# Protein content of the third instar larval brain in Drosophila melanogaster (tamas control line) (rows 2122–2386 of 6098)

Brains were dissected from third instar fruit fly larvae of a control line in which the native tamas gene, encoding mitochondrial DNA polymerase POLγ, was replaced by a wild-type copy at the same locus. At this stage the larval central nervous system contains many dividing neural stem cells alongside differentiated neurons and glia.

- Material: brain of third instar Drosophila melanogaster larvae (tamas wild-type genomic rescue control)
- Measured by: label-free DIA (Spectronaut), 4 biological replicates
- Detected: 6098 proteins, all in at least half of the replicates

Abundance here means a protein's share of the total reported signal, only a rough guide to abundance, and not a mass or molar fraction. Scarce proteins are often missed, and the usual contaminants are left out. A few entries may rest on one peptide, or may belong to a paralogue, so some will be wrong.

| rank | gene | name | abundance (ppm) |
| --- | --- | --- | --- |
| 2122 | Dmel\CG4554 | DRIM domain-containing protein | 52 |
| 2123 | Dmel\CG43084 | Uncharacterized protein | 52 |
| 2124 | HmgD | High mobility group protein D | 52 |
| 2125 | GstE1 | GH14654p | 52 |
| 2126 | CBP | BcDNA.GH12350 | 52 |
| 2127 | DNAlig1 | DNA ligase 1 | 52 |
| 2128 | sxc | Protein O-GlcNAc transferase | 52 |
| 2129 | hzg | Phosphatase Herzog | 52 |
| 2130 | Proc | Proctolin | 52 |
| 2131 | Dmel\CG13324 | Salivary secreted peptide | 52 |
| 2132 | egg | Histone-lysine N-methyltransferase eggless | 52 |
| 2133 | Gug | Grunge, isoform G | 52 |
| 2134 | PolA2 | DNA polymerase alpha subunit B | 52 |
| 2135 | Nnp-1 | Ribosomal RNA processing protein 1 homolog | 52 |
| 2136 | atms | RNA polymerase II-associated factor 1 homolog | 52 |
| 2137 | Rbcn-3B | Rabconnectin-3B, isoform A | 52 |
| 2138 | Egm | Complex I assembly factor Egm, mitochondrial | 52 |
| 2139 | Galk | GH11113p | 52 |
| 2140 | NTPase | NTPase, isoform F | 52 |
| 2141 | nes | Lysophospholipid acyltransferase 5 | 52 |
| 2142 | Zpr1 | Zinc finger protein ZPR1 | 52 |
| 2143 | Pal2 | Peptidyl-alpha-hydroxyglycine alpha-amidating lyase 2 | 52 |
| 2144 | MED24 | Mediator of RNA polymerase II transcription subunit 24 | 52 |
| 2145 | Dmel\CG5854 | LD23561p | 52 |
| 2146 | cg | Combgap, isoform L | 52 |
| 2147 | Pdxk | Pyridoxal kinase | 51 |
| 2148 | CstF50 | Cleavage stimulation factor 50 kDa subunit | 51 |
| 2149 | TM9SF4 | Transmembrane 9 superfamily member | 51 |
| 2150 | mahj | Protein mahjong | 51 |
| 2151 | crhbp | IP18706p | 51 |
| 2152 | SMC1 | Structural maintenance of chromosomes protein | 51 |
| 2153 | Rtf1 | RNA polymerase-associated protein Rtf1 | 51 |
| 2154 | CG12096 | 26S proteasome non-ATPase regulatory subunit 5 | 51 |
| 2155 | mRpL15 | 39S ribosomal protein L15, mitochondrial | 51 |
| 2156 | robl | Dynein light chain roadblock | 51 |
| 2157 | Had2 | Beta hydroxy acid dehydrogenase 2 | 51 |
| 2158 | ogre | Innexin inx1 | 51 |
| 2159 | BEST:CK00246 | Novel acetylcholine receptor chaperone | 51 |
| 2160 | mim | Missing-in-metastasis, isoform E | 51 |
| 2161 | U4-U6-60K | SD09427p | 51 |
| 2162 | fmt | Fiery mountain, isoform B | 51 |
| 2163 | HBS1 | Protein HBS1 | 51 |
| 2164 | MAPk-Ak2 | MAP kinase-activated protein kinase 2 | 51 |
| 2165 | Pkn | Protein kinase C | 51 |
| 2166 | corn | Cornetto, isoform E | 51 |
| 2167 | DIP1 | DISCO interacting protein 1, isoform D | 51 |
| 2168 | MED6 | Mediator of RNA polymerase II transcription subunit 6 | 51 |
| 2169 | Dmel\CG15550 | Uncharacterized protein | 51 |
| 2170 | Tailor | Terminal uridylyltransferase Tailor | 50 |
| 2171 | PSMG1 | Proteasome assembly chaperone 1 | 50 |
| 2172 | beag | Beag | 50 |
| 2173 | Dmel\CG13047 | Cuticle protein 16.5 | 50 |
| 2174 | Atg18a | WD repeat domain phosphoinositide-interacting protein 2 | 50 |
| 2175 | Dmel\CG4338 | 18S rRNA aminocarboxypropyltransferase | 50 |
| 2176 | Dmel\CG2247 | Uncharacterized protein, isoform D | 50 |
| 2177 | Ptp99A | Protein-tyrosine-phosphatase | 50 |
| 2178 | tzn | Tenzing norgay, isoform B | 50 |
| 2179 | mRpL42 | Mitochondrial ribosomal protein L42, isoform A | 50 |
| 2180 | stnB | Protein stoned-B | 50 |
| 2181 | Dmel\CG14543 | Pre-rRNA-processing protein TSR2 homolog | 50 |
| 2182 | Sem1 | Probable 26S proteasome complex subunit sem1 | 50 |
| 2183 | GstT3 | Glutathione S transferase T3, isoform B | 50 |
| 2184 | Dmel\CG10184 | LD34157p | 50 |
| 2185 | Dmel\CG7791 | Peptidase_M3 domain-containing protein | 50 |
| 2186 | mRpS18A | Large ribosomal subunit protein mL66 | 50 |
| 2187 | Ufl1 | E3 UFM1-protein ligase 1 homolog | 50 |
| 2188 | RagC-D | GH16429p | 50 |
| 2189 | Ctl2 | Choline transporter-like 2 | 49 |
| 2190 | Dmel\CG6638 | Butyryl-CoA dehydrogenase | 49 |
| 2191 | Arf4 | ADP ribosylation factor 4 | 49 |
| 2192 | l(2)k09848 | LD47540p | 49 |
| 2193 | CG12375 | Beta-lactamase-like protein 2 homolog | 49 |
| 2194 | bon | Bonus, isoform C | 49 |
| 2195 | Dbp73D | Probable ATP-dependent RNA helicase Dbp73D | 49 |
| 2196 | Ufc1 | Ubiquitin-fold modifier-conjugating enzyme 1 | 49 |
| 2197 | CG9776 | Zinc finger matrin-type protein CG9776 | 49 |
| 2198 | Dmel\CG17249 | LD14179p | 49 |
| 2199 | eIF1A | Eukaryotic translation initiation factor 4C | 49 |
| 2200 | Snap29 | LD03592p | 49 |
| 2201 | cbc | Protein CLP1 homolog | 49 |
| 2202 | l(1)G0289 | LD40707p | 49 |
| 2203 | Sptr | Sepiapterin reductase | 49 |
| 2204 | Dph2 | 2-(3-amino-3-carboxypropyl)histidine synthase subunit 2 | 49 |
| 2205 | mRpL40 | Mitochondrial ribosomal protein L40 | 49 |
| 2206 | LRP1 | LDL receptor protein 1, isoform F | 49 |
| 2207 | CG3434 | Queuine tRNA-ribosyltransferase accessory subunit 2 | 49 |
| 2208 | Csl4 | Csl4 | 49 |
| 2209 | trio | Trio, isoform A | 49 |
| 2210 | Cyp28a5 | Probable cytochrome P450 28a5 | 49 |
| 2211 | grh | Protein grainyhead | 49 |
| 2212 | AP-1gamma | AP-1 complex subunit gamma | 49 |
| 2213 | Ntan1 | N-terminal amidohydrolase 1, isoform C | 49 |
| 2214 | Chrac-16 | Chromatin accessibility complex 16kD protein | 49 |
| 2215 | wcd | U3 small nucleolar RNA-associated protein 18 homolog | 49 |
| 2216 | chb | CLIP-associating protein | 49 |
| 2217 | Ankle2 | Ankyrin repeat and LEM domain-containing protein 2 homolog | 49 |
| 2218 | UK114 | RutC family protein UK114 | 49 |
| 2219 | Tsp5D | Tetraspanin | 49 |
| 2220 | Dmel\CG5323 | GEO08987p1 | 49 |
| 2221 | Dmel\CG10467 | Aldose 1-epimerase | 49 |
| 2222 | Dmel\CG15717 | CG15717-PA | 49 |
| 2223 | PlexB | Plexin-B | 49 |
| 2224 | GluRS-m | Glutamyl-tRNA synthetase | 49 |
| 2225 | Cul4 | Cullin 4, isoform A | 49 |
| 2226 | CCG31673 | Glyoxylate reductase/hydroxypyruvate reductase | 49 |
| 2227 | Gmd | GDP-mannose 4,6 dehydratase | 49 |
| 2228 | bbc | Bb in a boxcar, isoform C | 48 |
| 2229 | Diap1 | Death-associated inhibitor of apoptosis 1 | 48 |
| 2230 | Arl8 | ADP-ribosylation factor-like protein 8 | 48 |
| 2231 | Chmp1 | Charged multivesicular body protein 1, isoform A | 48 |
| 2232 | Gclm | GCS light chain | 48 |
| 2233 | Taf6 | Transcription initiation factor TFIID subunit 6 | 48 |
| 2234 | 825-Oak | 825-Oak | 48 |
| 2235 | CG1161 | Uncharacterized protein CG1161 | 48 |
| 2236 | PIG-X | Phosphatidylinositol-glycan biosynthesis class X protein | 48 |
| 2237 | Dmel\CG7518 | Uncharacterized protein, isoform F | 48 |
| 2238 | Dmel\CG17493 | Uncharacterized protein, isoform B | 48 |
| 2239 | Cbl | E3 ubiquitin-protein ligase CBL | 48 |
| 2240 | EB-SUN | FI16628p1 | 48 |
| 2241 | Dmel\CG11076 | Uncharacterized protein, isoform D | 48 |
| 2242 | Ubr1 | E3 ubiquitin-protein ligase UBR1 | 48 |
| 2243 | hob | Protein hobbit | 48 |
| 2244 | Epg5 | Ectopic P granules protein 5 homolog | 48 |
| 2245 | Usp39 | Ubiquitin carboxyl-terminal hydrolase 39 | 48 |
| 2246 | Tim23 | SD19278p | 48 |
| 2247 | Cyp12e1 | Probable cytochrome P450 12e1, mitochondrial | 48 |
| 2248 | shep | Protein alan shepard | 48 |
| 2249 | papi | Tudor and KH domain-containing protein homolog | 48 |
| 2250 | DUBAI | Deubiquitinating apoptotic inhibitor, isoform A | 48 |
| 2251 | Arpc2 | Actin-related protein 2/3 complex subunit 2 | 48 |
| 2252 | Dmel\CG6356 | FI05810p | 48 |
| 2253 | Pect | CTP:phosphoethanolamine cytidylyltransferase | 48 |
| 2254 | superdeath | Aminopeptidase | 48 |
| 2255 | Gmap | Golgi microtubule-associated protein, isoform D | 48 |
| 2256 | Cul2 | Cullin 2, isoform A | 48 |
| 2257 | ssx | EG:132E8.1 protein | 48 |
| 2258 | LSm7 | U6 snRNA-associated Sm-like protein LSm7 | 48 |
| 2259 | Tcs3 | Probable tRNA N6-adenosine threonylcarbamoyltransferase | 48 |
| 2260 | for | cGMP-dependent protein kinase, isozyme 2 forms cD4/T1/T3A/T3B | 48 |
| 2261 | Adi1 | Acireductone dioxygenase | 48 |
| 2262 | Pex19 | Peroxin-19 | 48 |
| 2263 | Dmel\CG7789 | 3'(2'),5'-bisphosphate nucleotidase 1 | 48 |
| 2264 | Sfxn1-3 | Sideroflexin-1-3 | 47 |
| 2265 | Mpi | Mannose-6-phosphate isomerase | 47 |
| 2266 | Dmel\CG4592 | Enoyl-CoA delta isomerase 1, mitochondrial | 47 |
| 2267 | GCC185 | FI04457p | 47 |
| 2268 | Gmppa | Mannose-1-phosphate guanylyltransferase regulatory subunit alpha | 47 |
| 2269 | l(1)G0196 | Inositol hexakisphosphate and diphosphoinositol-pentakisphosphate kinase | 47 |
| 2270 | Dmel\CG3663 | Isochorismatase domain-containing protein 1 | 47 |
| 2271 | Sec10 | Exocyst complex component 5 | 47 |
| 2272 | snRNP-U1-C | U1 small nuclear ribonucleoprotein C | 47 |
| 2273 | Dmel\CG34228 | HDC05827 | 47 |
| 2274 | Spn42Da | IP16419p | 47 |
| 2275 | Elp4 | Elongator complex protein 4 | 47 |
| 2276 | mago | Protein mago nashi | 47 |
| 2277 | Gga | Golgi-localized, gamma-adaptin ear containing, ARF binding protein | 47 |
| 2278 | Dmel\CG7322 | RH57257p | 47 |
| 2279 | Spf30 | Survival of motor neuron-related-splicing factor 30 | 47 |
| 2280 | IntS3 | Integrator complex subunit 3 | 47 |
| 2281 | CG31063 | Uridine diphosphate glucose pyrophosphatase NUDT14 | 47 |
| 2282 | Tango1 | Transport and Golgi organization protein 1 | 47 |
| 2283 | Nf1 | Neurofibromin 1, isoform F | 47 |
| 2284 | IntS11 | Integrator complex subunit 11 | 47 |
| 2285 | BcDNA:RE30346 | Uncharacterized protein, isoform C | 47 |
| 2286 | gammaSnap1 | Gamma-soluble NSF attachment protein | 47 |
| 2287 | Asun | Protein asunder | 47 |
| 2288 | Prip | Prip, isoform A | 47 |
| 2289 | wds | Protein will die slowly | 47 |
| 2290 | CDC50 | Cell cycle control protein 50A | 47 |
| 2291 | Dmel\CG11771 | LD37516p | 47 |
| 2292 | VhaM9.7-c | V-type proton ATPase subunit | 47 |
| 2293 | Idgf2 | Chitinase-like protein Idgf2 | 47 |
| 2294 | mbm | Protein mushroom body miniature | 47 |
| 2295 | pr | 6-pyruvoyl tetrahydrobiopterin synthase | 47 |
| 2296 | Trp1 | Translocation protein SEC62 | 47 |
| 2297 | CG4968 | Ubiquitin thioesterase otubain-like | 47 |
| 2298 | Hmgs | 3-hydroxy-3-methylglutaryl coenzyme A synthase | 47 |
| 2299 | ORE-8 | GH20226p | 46 |
| 2300 | Dlc90F | Dynein light chain Tctex-type | 46 |
| 2301 | nonA-l | Protein no-on-transient A | 46 |
| 2302 | PolD1 | DNA polymerase delta catalytic subunit | 46 |
| 2303 | Upf1 | Regulator of nonsense transcripts 1 homolog | 46 |
| 2304 | GAA1 | Glycosylphosphatidylinositol anchor attachment 1 | 46 |
| 2305 | sturkopf | Lipid droplet-associated hydrolase | 46 |
| 2306 | Nmda1 | GH12715p | 46 |
| 2307 | Sgt1 | CG9617 protein | 46 |
| 2308 | CG3224 | Zinc finger protein 593 homolog | 46 |
| 2309 | Grip84 | Gamma-tubulin complex component | 46 |
| 2310 | Brms1 | BRMS1 transcriptional repressor | 46 |
| 2311 | tty | Protein tweety | 46 |
| 2312 | mRF1 | LD18447p | 46 |
| 2313 | Top1 | DNA topoisomerase 1 | 46 |
| 2314 | Dmel\CG2875 | LD21615p | 46 |
| 2315 | CG13502-RA | Outer dynein arm-docking complex subunit 4 | 46 |
| 2316 | EG:8D8.4 | EG:8D8.4 protein | 46 |
| 2317 | SRPK | SR protein kinase, isoform D | 46 |
| 2318 | Acbp8 | LD35087p | 46 |
| 2319 | Sos | Protein son of sevenless | 46 |
| 2320 | gfzf | GST-containing FLYWCH zinc-finger protein | 45 |
| 2321 | Dmel\CG10343 | GM16226p | 45 |
| 2322 | Dmel\CG5068 | Protein phosphatase methylesterase 1 | 45 |
| 2323 | CNPYb | Canopy b | 45 |
| 2324 | fliI | Protein flightless-1 | 45 |
| 2325 | Dmc1 | Uncharacterized protein, isoform A | 45 |
| 2326 | sgl | UDP-glucose 6-dehydrogenase | 45 |
| 2327 | Sccpdh2 | RH49330p | 45 |
| 2328 | Spn55B | SD11922p | 45 |
| 2329 | Dmel\CG17187 | DnaJ homolog subfamily C member 17 | 45 |
| 2330 | Clbn | Ribosome quality control complex subunit NEMF homolog | 45 |
| 2331 | Dmel\CG8132 | omega-amidase | 45 |
| 2332 | Ctr9 | Ctr9, isoform A | 45 |
| 2333 | Src64B | Tyrosine-protein kinase Src64B | 45 |
| 2334 | Prp3 | Precursor RNA processing 3, isoform A | 45 |
| 2335 | dgt2 | Augmin complex subunit dgt2 | 45 |
| 2336 | clt | Cricklet | 45 |
| 2337 | atl | Atlastin | 45 |
| 2338 | sip2 | LD08056p | 45 |
| 2339 | Faf2 | Fas-associated factor 2, isoform A | 45 |
| 2340 | Cul1 | Cullin homolog 1 | 45 |
| 2341 | psq | LD33470p | 45 |
| 2342 | Dmel\CG1737 | FI19420p1 | 45 |
| 2343 | BCAS2 | Pre-mRNA-splicing factor SPF27 | 45 |
| 2344 | Dmel\CG17343 | Cell division cycle protein 26 homolog | 45 |
| 2345 | GckIII | non-specific serine/threonine protein kinase | 45 |
| 2346 | Cyp312a1 | Probable cytochrome P450 312a1 | 45 |
| 2347 | trc | Serine/threonine-protein kinase tricornered | 45 |
| 2348 | Mccc2 | Probable methylcrotonoyl-CoA carboxylase beta chain, mitochondrial | 45 |
| 2349 | Tet | Methylcytosine dioxygenase TET | 45 |
| 2350 | RnrS | Ribonucleoside-diphosphate reductase subunit M2 | 45 |
| 2351 | HP4 | FI01426p | 45 |
| 2352 | Dmel\CG3163 | LD24355p | 45 |
| 2353 | CG7477 | RE59232p | 45 |
| 2354 | Idgf1 | Chitinase-like protein Idgf1 | 45 |
| 2355 | CG4751 | MPN domain-containing protein CG4751 | 44 |
| 2356 | Dmel\CG5254 | EG:BACR19J1.2 protein | 44 |
| 2357 | Dmel\CG8861 | Uncharacterized protein, isoform B | 44 |
| 2358 | Coa7 | Cytochrome c oxidase assembly factor 7 homolog | 44 |
| 2359 | SrpRalpha | Signal recognition particle receptor subunit alpha homolog | 44 |
| 2360 | PolD2 | DNA polymerase delta subunit 2 | 44 |
| 2361 | mRpS5 | Mitochondrial ribosomal protein S5, isoform A | 44 |
| 2362 | sbr | Nuclear RNA export factor 1 | 44 |
| 2363 | Pgam5 | Serine/threonine-protein phosphatase Pgam5, mitochondrial | 44 |
| 2364 | Sec16 | Secretory 16, isoform E | 44 |
| 2365 | Upf2 | RE04053p | 44 |
| 2366 | Dmel\CG13850 | GH07286p | 44 |
| 2367 | IleRS-m | Isoleucyl-tRNA synthetase | 44 |
| 2368 | CG7639 | SAM50-like protein CG7639 | 44 |
| 2369 | ND-B15 | Complex I-B15 | 44 |
| 2370 | Dmel\CG5886 | GH01188p | 44 |
| 2371 | anon-WO0242455.53 | Uncharacterized protein, isoform D | 44 |
| 2372 | Nelf-E | Negative elongation factor E | 44 |
| 2373 | Dmel\CG9257 | Malectin domain-containing protein | 44 |
| 2374 | Nepl21 | Neprilysin-like 21 | 44 |
| 2375 | MAGE | MAGE | 44 |
| 2376 | mip120 | Protein lin-54 homolog | 44 |
| 2377 | Dmel\CG11307 | LD14019p | 44 |
| 2378 | cyp33 | Peptidyl-prolyl cis-trans isomerase E | 44 |
| 2379 | RhoGAP1A | GH15984p | 44 |
| 2380 | Ccdc56 | Cytochrome c oxidase assembly factor 3, mitochondrial | 44 |
| 2381 | AIF | Putative apoptosis-inducing factor 1, mitochondrial | 44 |
| 2382 | Nipped-A | Transcription-associated protein 1 | 44 |
| 2383 | Stat92E | Signal transducer and transcription activator | 44 |
| 2384 | ecd | Protein ecdysoneless | 44 |
| 2385 | mEFG1 | Elongation factor G, mitochondrial | 44 |
| 2386 | Tig | Tiggrin | 44 |